**Subtilisin-like protease 2 (SUB2), Plasmodium falciparum [Q8IHZ5]**

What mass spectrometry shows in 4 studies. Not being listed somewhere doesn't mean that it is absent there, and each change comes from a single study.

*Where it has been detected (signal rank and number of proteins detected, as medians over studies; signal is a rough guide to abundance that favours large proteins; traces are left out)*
* stage V gametocytes	no. 530 of 2300 (1 study)
* gametocytes	no. 680 of 3300 (2 studies, 640 to 730)
* ookinetes	no. 920 of 1400 (1 study)
* cultured cells	no. 2000 of 4100 (1 study)

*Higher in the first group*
* DPL deletion vs wild type, day 6, in Plasmodium falciparum IGP2 gametocytes in cultured human red blood cells: 1.5× (n=4)

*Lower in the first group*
* GID2 knockout vs wild type, in Plasmodium falciparum parasites in cultured human red blood cells, whole cell lysate: 1.6× (n=5)